# PNSL5, Photosynthetic NDH subunit of lumenal location 5, chloroplastic in Arabidopsis thaliana [Q9ASS6]

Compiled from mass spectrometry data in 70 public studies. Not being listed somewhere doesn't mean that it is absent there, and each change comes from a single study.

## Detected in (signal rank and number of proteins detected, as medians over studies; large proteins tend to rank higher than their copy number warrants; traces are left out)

cell suspension culture — no. 750 of 4800 (1 study)
leaf — no. 560 of 2500 (15 studies, middle half 460 to 670)
rosette — no. 650 of 3100 (4 studies, 290 to 1100)
shoot — no. 790 of 4400 (5 studies, 540 to 930)
leaf epidermis (Arabidopsis thaliana with Fusarium graminearum) — no. 760 of 3600 (1 study)
whole plant — no. 930 of 4600 (5 studies, 480 to 1100)
seedling — no. 870 of 3800 (19 studies, middle half 600 to 1200)
leaf epidermis — no. 950 of 3700 (1 study)
seedling (Arabidopsis thaliana with Actinacidiphila bryophytorum) — no. 790 of 2400 (1 study)
seedling (Arabidopsis thaliana with Actinacidiphila cocklensis) — no. 810 of 2400 (1 study)
dry seed — no. 920 of 2800 (1 study)
seed — no. 710 of 1400 (3 studies, 510 to 1300)
mature pollen — no. 1200 of 3700 (1 study)
cultured cells — no. 1200 of 3500 (3 studies, 500 to 1800)
root — no. 1600 of 5700 (6 studies, 920 to 2600)

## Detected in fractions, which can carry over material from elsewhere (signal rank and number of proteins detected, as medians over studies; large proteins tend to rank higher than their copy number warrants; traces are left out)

shoot, thylakoids — no. 150 of 2600 (1 study)
leaf, thylakoid membranes — no. 120 of 1100 (3 studies, 90 to 240)
chloroplasts — no. 240 of 3700 (1 study)
thylakoid, stroma lamellae — no. 96 of 410 (1 study)
leaf, thylakoid BN-PAGE band 2 — no. 100 of 440 (1 study)
leaf, chloroplasts — no. 230 of 1400 (1 study)
cell suspension culture, soluble fraction — no. 600 of 6000 (1 study)
leaf apoplast, apoplastic fluid — no. 360 of 1400 (2 studies, 270 to 460)
leaf apoplast, apoplastic fluid (Arabidopsis thaliana with Albugo laibachii) — no. 470 of 2000 (1 study)
leaf apoplast, apoplastic fluid (Arabidopsis thaliana with Albugo candida) — no. 500 of 2000 (1 study)
hypocotyl, cytosol — no. 860 of 2900 (1 study)

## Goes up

seeds of Arabidopsis thaliana Col-0 | 72 h vs 48 h after imbibition | 1.7x (n=3)
whole seedlings of Arabidopsis thaliana Col-0 grown 3 days in the dark | 24 h white light vs 0 h (etiolated) | 1.6x (n=3)
whole seedlings of Arabidopsis thaliana Col-0 grown 3 days in the dark | 48 h white light vs 0 h (etiolated) | 2.2x (n=3)
whole seedlings of Arabidopsis thaliana Col-0 grown 3 days in the dark | 72 h white light vs 0 h (etiolated) | 2.1x (n=3)
whole seedlings of Arabidopsis thaliana Col-0 grown 3 days in the dark | 96 h white light vs 0 h (etiolated) | 2.1x (n=3)
Arabidopsis thaliana Col-0 plants | carbon starvation vs control with carbon | 1.6x (n=4)

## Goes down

6-day-old Arabidopsis thaliana Col-0 seedlings | lincomycin vs untreated, in Col-0 | 2.2x (n=3)
6-day-old Arabidopsis thaliana gun1-102 mutant seedlings | lincomycin vs untreated, in gun1-102 mutant | 2.3x (n=3)
shoots of 14-day-old Arabidopsis thaliana seedlings grown on MS Gelzan plates | proUBQ10::sfGFP-MfnG (OMY-producing) vs wild type | 1.6x (n=3)